Pseudomonas aeruginosa Dehydrogenase (PA2817) [Q9I026]

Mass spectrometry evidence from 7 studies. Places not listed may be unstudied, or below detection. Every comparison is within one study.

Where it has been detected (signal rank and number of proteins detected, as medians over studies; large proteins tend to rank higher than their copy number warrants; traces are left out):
cultured cells — no. 1700 of 2800 (7 studies, 1000 to 2100)
cultured cells (Pseudomonas aeruginosa with Pseudomonas phage phiKZ) — no. 2300 of 3300 (1 study)

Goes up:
Pseudomonas aeruginosa PAO1 cells | 10 µM D3 vs DMSO | 1.7x (n=4)

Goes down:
Pseudomonas aeruginosa clinical isolate LESB58 grown in cation-adjusted Mueller-Hinton broth | carbenicillin (4 h) vs untreated 4 h control | 1.8x (n=4)